## Polar metabolites in serum of uninfected C57BL/6 mice (HILIC LC-MS, positive ion mode)

Serum was collected from healthy adult C57BL/6 mice that served as uninfected controls in a study of how intraperitoneal Escherichia coli infection changes circulating metabolites. Polar metabolites were extracted with cold methanol and profiled by untargeted hydrophilic-interaction LC-MS in positive ion mode.

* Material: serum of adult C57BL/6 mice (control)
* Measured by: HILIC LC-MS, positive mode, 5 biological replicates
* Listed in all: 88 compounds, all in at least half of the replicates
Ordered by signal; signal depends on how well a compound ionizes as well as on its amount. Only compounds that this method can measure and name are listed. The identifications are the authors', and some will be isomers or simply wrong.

* Betaine
* Creatine
* Glutamine
* Acetylcarnitine
* Carnitine
* Urea
* Proline
* Choline
* Creatinine
* Phenylalanine
* Isoleucine
* Leucine
* Valine
* Citrulline
* Methionine
* Tryptophan
* Threonine
* Arginine
* Tyrosine
* Alanine
* Pantothenic acid
* Trigonelline
* Lysine
* 4-Hydroxyproline
* N-Acetylornithine
* Nicotinamide
* Hypoxanthine
* 2-Oxindole
* Serine
* Trimethylamine N-oxide
* CAR 3:0
* Cytosine
* Ergothioneine
* Glutamic acid
* Pipecolic acid
* Stachydrine
* Asparagine
* Guanidoacetic acid
* SDMA
* 1-Methylhistidine
* Cytidine
* Glycine
* Ornithine
* Aminoadipic acid
* N6,N6,N6-Trimethyllysine
* Methionine sulfoxide
* Nicotinamide N-oxide
* N6-Acetyllysine
* Cystine
* Leu-Pro
* Adenosine
* N-Acetylglutamine
* Hypotaurine
* Kynurenine
* Methylimidazoleacetic acid
* CAR 6:0
* 1-Methylnicotinamide
* 7-Methylguanine
* Glucosamine
* Carnosine
* S1P
* Uracil
* N-Acetylalanine
* 5-Methylcytosine
* 3-Hydroxyanthranilic acid
* CAR 16:0
* Sarcosine
* Indole-3-lactic acid
* N-Acetyltyrosine
* Thiamine
* N-Acetylaspartic acid
* Adenine
* Diaminopimelic acid
* gamma-Glutamylglutamic acid
* 5-Aminolevulinic acid
* Indoleacrylic acid
* N-Acetylarginine
* SM 34:1;O2
* Thymidine
* Argininosuccinic acid
* S-Adenosylmethionine
* N4-Acetylcytidine
* S-Adenosylhomocysteine
* Taurocholic acid
* Phosphoenolpyruvic acid
* Glucose 1-phosphate
* Guanine
* Saccharopine

Betaine, creatine, glutamine, acetylcarnitine and carnitine lead the list, followed by urea and the branched-chain and aromatic amino acids, as expected for circulating small molecules. Several diet- or microbe-linked compounds are also detected at low levels, such as trimethylamine N-oxide, trigonelline and stachydrine.